**FAM134B1–FAM134B2 complex pull-down by Venus complementation in mouse C2C12 myotubes**

FAM134B exists as a full-length isoform, FAM134B1, and a shorter isoform, FAM134B2, with only part of the reticulon-homology domain; both act as ER-phagy receptors, and FAM134B2 is induced during muscle differentiation. In bimolecular complementation affinity purification, each partner carries one half of the Venus fluorescent protein, so a GFP-trap captures only complexes in which both are present. C2C12 myotubes expressing FAM134B1 fused to one Venus half, with FAM134B2 fused to the other half induced by doxycycline, were used for pull-downs. These were compared with uninduced myotubes of a line carrying FAM134B1 fused to one Venus half and a doxycycline-inducible complementary half, which provide the background.

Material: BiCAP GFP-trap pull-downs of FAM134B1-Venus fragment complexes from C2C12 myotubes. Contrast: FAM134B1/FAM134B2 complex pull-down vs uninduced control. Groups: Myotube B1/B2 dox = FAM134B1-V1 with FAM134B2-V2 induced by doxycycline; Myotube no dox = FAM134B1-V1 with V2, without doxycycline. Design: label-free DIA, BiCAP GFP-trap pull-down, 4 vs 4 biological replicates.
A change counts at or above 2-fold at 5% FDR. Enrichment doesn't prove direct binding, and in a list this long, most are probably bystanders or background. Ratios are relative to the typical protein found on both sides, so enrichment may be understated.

Of 887 proteins tested, 146 were enriched.

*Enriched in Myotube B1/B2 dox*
gene	name	fold	consistent_replicates
Bag2	BAG family molecular chaperone regulator 2	23x	4/4
Hspa2/Hspa8	Heat shock-related 70 kDa protein 2	11x	4/4
Hspa8	Heat shock cognate 71 kDa protein	11x	4/4
Hspa1b	Heat shock 70 kDa protein 1B	10x	4/4
Ifitm3	Interferon-induced transmembrane protein 3	8.1x	4/4
Dnaja1	DnaJ homolog subfamily A member 1	7.5x	4/4
Ephx1	Epoxide hydrolase 1	7.5x	4/4
Tmem43	Transmembrane protein 43	6.1x	4/4
Hdac10	Polyamine deacetylase HDAC10	6x	4/4
Dek	Protein DEK	5.8x	3/3
Atp5f1d	ATP synthase F(1) complex subunit delta, mitochondrial	5.7x	4/4
Atp5pd	ATP synthase peripheral stalk subunit d, mitochondrial	5.7x	4/4
Sec62	Translocation protein SEC62	5.6x	4/4
Stbd1	Starch-binding domain-containing protein 1	5.3x	4/4
Vdac2	Non-selective voltage-gated ion channel VDAC2	5.2x	4/4
Sec22b	Vesicle-trafficking protein SEC22b	5.2x	4/4
Lbr	Delta(14)-sterol reductase LBR	4.8x	3/3
Atp5me	ATP synthase F(0) complex subunit e, mitochondrial	4.8x	4/4
Atp2a1	Sarcoplasmic/endoplasmic reticulum calcium ATPase 1	4.7x	4/4
Arf5	ADP-ribosylation factor 5	4.5x	2/2
Mrpl14	Large ribosomal subunit protein uL14m	4.4x	4/4
Esyt1	Extended synaptotagmin-1	4.4x	3/3
Psma3	Proteasome subunit alpha type-3	4.4x	4/4
Chchd1	Small ribosomal subunit protein mS37	4.3x	4/4
Tcea1	Transcription elongation factor A protein 1	4.3x	3/3
Pam16	Mitochondrial import inner membrane translocase subunit TIM16	4.2x	3/3
Lancl1	Glutathione S-transferase LANCL1	4.2x	4/4
Erlin2	Erlin-2	4.2x	2/2
Nccrp1	F-box only protein 50	4.1x	4/4
Atp5po	ATP synthase peripheral stalk subunit OSCP, mitochondrial	4x	4/4
Atp1a1	Sodium/potassium-transporting ATPase subunit alpha-1	4x	4/4
Rab18	Ras-related protein Rab-18	3.9x	4/4
Atp5f1a	ATP synthase F(1) complex subunit alpha, mitochondrial	3.9x	4/4
Ankrd1	Ankyrin repeat domain-containing protein 1	3.9x	2/2
Taok1	Serine/threonine-protein kinase TAO1	3.8x	4/4
Dnaja2	DnaJ homolog subfamily A member 2	3.8x	4/4
Atp2a3/Atp2a1	Sarcoplasmic/endoplasmic reticulum calcium ATPase 3	3.8x	4/4
Sub1	Activated RNA polymerase II transcriptional coactivator p15	3.7x	4/4
Frg1	Protein FRG1	3.7x	4/4
Arf3/Arf1	ADP-ribosylation factor 3	3.7x	4/4
Srp54	Signal recognition particle subunit SRP54	3.7x	3/3
Eif5b	Eukaryotic translation initiation factor 5B	3.7x	4/4
Srprb	Signal recognition particle receptor subunit beta	3.7x	4/4
Cpa4	Carboxypeptidase A4	3.6x	2/2
Psma4	Proteasome subunit alpha type-4	3.6x	4/4
Atp5mf	ATP synthase F(0) complex subunit f, mitochondrial	3.5x	4/4
Hsd17b4	Peroxisomal multifunctional enzyme type 2	3.4x	4/4
Cyc1	Cytochrome c1, heme protein, mitochondrial	3.4x	4/4
Psma6	Proteasome subunit alpha type-6	3.4x	4/4
Hal	Histidine ammonia-lyase	3.4x	4/4
Atp2a2	Sarcoplasmic/endoplasmic reticulum calcium ATPase 2	3.4x	4/4
Psmb1	Proteasome subunit beta type-1	3.4x	4/4
Dhrs7b	Dehydrogenase/reductase SDR family member 7B	3.3x	3/3
Atp5f1b	ATP synthase F(1) complex catalytic subunit beta, mitochondrial	3.1x	4/4
Pycr3	Pyrroline-5-carboxylate reductase 3	3.1x	4/4
Psmb3	Proteasome subunit beta type-3	3.1x	4/4
Rpl38	Large ribosomal subunit protein eL38	3.1x	4/4
Rala	Ras-related protein Ral-A	3x	2/2
Hspa4l	Heat shock 70 kDa protein 4L	2.9x	3/3
Ccdc124	Coiled-coil domain-containing protein 124	2.9x	3/3
Sars1	Serine--tRNA ligase, cytoplasmic	2.9x	4/4
Glipr2	Golgi-associated plant pathogenesis-related protein 1	2.9x	4/4
Pdia5	Protein disulfide-isomerase A5	2.9x	4/4
Esyt2	Extended synaptotagmin-2	2.9x	4/4
Ube2d3/Ube2d2	Ubiquitin-conjugating enzyme E2 D3	2.9x	2/2
Lrrc59	Leucine-rich repeat-containing protein 59	2.8x	4/4
Capn1	Calpain-1 catalytic subunit	2.8x	4/4
Apool	MICOS complex subunit Mic27	2.8x	3/3
Phlda3	Pleckstrin homology-like domain family A member 3	2.8x	2/2
Gtf2i	General transcription factor II-I	2.8x	4/4
Col8a1	Collagen alpha-1(VIII) chain	2.8x	4/4
Micu1	Calcium uptake protein 1, mitochondrial	2.8x	2/2
Hsd17b12	Very-long-chain 3-oxoacyl-CoA reductase	2.8x	4/4
Snrpe	Small nuclear ribonucleoprotein E	2.7x	4/4
Psmb7	Proteasome subunit beta type-7	2.7x	2/2
Pacsin2	Protein kinase C and casein kinase substrate in neurons protein 2	2.7x	3/3
Uap1l1	UDP-N-acetylhexosamine pyrophosphorylase-like protein 1	2.7x	3/3
Sec61b	Protein transport protein Sec61 subunit beta	2.7x	3/3
Phb2	Prohibitin-2	2.6x	4/4
Psma5	Proteasome subunit alpha type-5	2.6x	4/4
Ppib	Peptidyl-prolyl cis-trans isomerase B	2.6x	4/4
Mrps12	Small ribosomal subunit protein uS12m	2.6x	3/3
Psmc1	26S proteasome regulatory subunit 4	2.6x	4/4
Psma1	Proteasome subunit alpha type-1	2.6x	4/4
Acad8	Isobutyryl-CoA dehydrogenase, mitochondrial	2.6x	4/4
Sbds	Ribosome maturation protein SBDS	2.6x	4/4
Blmh	Bleomycin hydrolase	2.5x	4/4
Naca	Nascent polypeptide-associated complex subunit alpha, muscle-specific form	2.5x	4/4
Acsl3	Fatty acid CoA ligase Acsl3	2.5x	4/4
Fabp5	Fatty acid-binding protein 5	2.5x	4/4
Tubb2b	Tubulin beta-2B chain	2.5x	4/4
Psma7	Proteasome subunit alpha type-7	2.5x	4/4
Prdx2	Peroxiredoxin-2	2.5x	4/4
Rpl22	Large ribosomal subunit protein eL22	2.5x	4/4
Atp5mg	ATP synthase F(0) complex subunit g, mitochondrial	2.5x	4/4
Psmc6	26S proteasome regulatory subunit 10B	2.4x	4/4
Dcakd	Dephospho-CoA kinase domain-containing protein	2.4x	3/3
Arglu1	Arginine and glutamate-rich protein 1	2.4x	4/4
Yme1l1	ATP-dependent zinc metalloprotease YME1L1	2.4x	4/4
Acadsb	Short/branched chain specific acyl-CoA dehydrogenase, mitochondrial	2.4x	3/3
Hk2	Hexokinase-2	2.4x	4/4
Atp5pb	ATP synthase peripheral stalk subunit b, mitochondrial	2.4x	4/4
Phb1	Prohibitin 1	2.3x	4/4
Atp5f1c	ATP synthase F(1) complex subunit gamma, mitochondrial	2.3x	4/4
Hagh	Hydroxyacylglutathione hydrolase, mitochondrial	2.3x	4/4
Stx5	Syntaxin-5	2.3x	3/3
Ctsb	Cathepsin B	2.3x	4/4
Bag3	BAG family molecular chaperone regulator 3	2.3x	4/4
Hspb8	Heat shock protein beta-8	2.3x	4/4
Sdr9c7	Short-chain dehydrogenase/reductase family 9C member 7	2.3x	4/4
Psma2	Proteasome subunit alpha type-2	2.3x	4/4
Stoml2	Stomatin-like protein 2, mitochondrial	2.3x	4/4
Hk1	Hexokinase-1	2.2x	4/4
S100a14	Protein S100-A14	2.2x	4/4
Psmd2	26S proteasome non-ATPase regulatory subunit 2	2.2x	4/4
Hspa4	Heat shock 70 kDa protein 4	2.2x	4/4
Slc3a2	Amino acid transporter heavy chain SLC3A2	2.2x	4/4
Lsg1	Large subunit GTPase 1 homolog	2.2x	2/2
Cat	Catalase	2.2x	4/4
Sqstm1	Sequestosome-1	2.2x	4/4
Psmb5	Proteasome subunit beta type-5	2.2x	4/4
Uqcrh	Cytochrome b-c1 complex subunit 6, mitochondrial	2.2x	4/4
Ube2m	NEDD8-conjugating enzyme Ubc12	2.1x	4/4
Acaa2	3-ketoacyl-CoA thiolase, mitochondrial	2.1x	4/4
Slc25a3	Solute carrier family 25 member 3	2.1x	4/4
Dapk3	Death-associated protein kinase 3	2.1x	4/4
Mcu	Calcium uniporter protein, mitochondrial	2.1x	4/4
Ddx46	Probable ATP-dependent RNA helicase DDX46	2.1x	2/2
Far1	Fatty acyl-CoA reductase 1	2.1x	4/4
Vdac1	Non-selective voltage-gated ion channel VDAC1	2.1x	4/4
Fhl1	Four and a half LIM domains protein 1	2.1x	3/3
Arg1	Arginase-1	2.1x	4/4
Tuba1a	Tubulin alpha-1A chain	2x	4/4
Sgpl1	Sphingosine-1-phosphate lyase 1	2x	4/4
Cotl1	Coactosin-like protein	2x	3/3
Ctps1	CTP synthase 1	2x	2/2
Eef1a1	Elongation factor 1-alpha 1	2x	4/4

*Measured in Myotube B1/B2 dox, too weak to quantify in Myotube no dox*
gene	protein	replicates_detected
Retreg1	Reticulophagy regulator 1	4/4
Dnajb6	DnaJ homolog subfamily B member 6	4/4
Amfr	E3 ubiquitin-protein ligase AMFR	4/4
Fkbp11	Peptidyl-prolyl cis-trans isomerase FKBP11	4/4
Cdkal1	Threonylcarbamoyladenosine tRNA methylthiotransferase	4/4
Map1lc3a	Microtubule-associated protein 1 light chain 3 alpha	4/4
Dnajb2	DnaJ homolog subfamily B member 2	4/4
Slc27a4	Long-chain fatty acid transport protein 4	4/4
4933434E20Rik	RIKEN cDNA 4933434E20 gene	4/4

LC3A (Map1lc3a) is detected only in induced pull-downs, consistent with FAM134B binding LC3 through its LC3-interacting region. ER membrane proteins are prominent, including Sec62, Erlin2, the ER-associated E3 ligase Amfr, Srprb, Esyt1, Sec22b and the muscle calcium pump Atp2a1. Hsp70 chaperones and the co-chaperone Bag2 (Bag2, Hspa8, Hspa1b) rank highest, with Dnaja1 also strongly enriched, possibly reflecting handling of the overexpressed fusion proteins, and the background comes from a related line carrying a different second construct.